## Carboxylic acid metabolites in cultured bovine aortic endothelial cells in complete medium

Bovine aortic endothelial cells were grown in 96-well plates and switched to complete medium with dialyzed fetal bovine serum for 1 h, serving as the control for a nutrient-deprivation screen. Cells were extracted in acetonitrile/water, and the carboxylic acids in the extract were coupled to mass-coded quaternary amine tags so that many wells could be pooled and quantified together against calibration curves.

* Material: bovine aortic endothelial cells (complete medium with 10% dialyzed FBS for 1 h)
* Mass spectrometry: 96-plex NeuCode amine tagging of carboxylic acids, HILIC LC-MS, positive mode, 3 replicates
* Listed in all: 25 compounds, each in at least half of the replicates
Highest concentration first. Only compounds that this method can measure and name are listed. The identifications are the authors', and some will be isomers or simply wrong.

1. Lactic acid
2. Malic acid
3. Pyruvic acid
4. Pyroglutamic acid; found in 2 of 3
5. 2-Oxoglutaric acid
6. Pantothenic acid
7. N-Acetylalanine
8. Succinic acid; found in 2 of 3
9. 3-Methyl-2-oxovaleric acid
10. Glutaric acid
11. Hexanoic acid; found in 2 of 3
12. Levulinic acid
13. N-Acetylglycine
14. Butyric acid
15. Fumaric acid
16. Azelaic acid
17. N-Acetylisoleucine
18. 2-Oxobutyric acid
19. Imidazoleacetic acid
20. Sebacic acid
21. Ureidopropionic acid
22. N-Acetylproline; found in 2 of 3
23. Methylmalonic acid
24. Adipic acid
25. N-Acetylasparagine

Lactic, malic and pyruvic acid lead the list, in line with the strongly glycolytic metabolism of endothelial cells.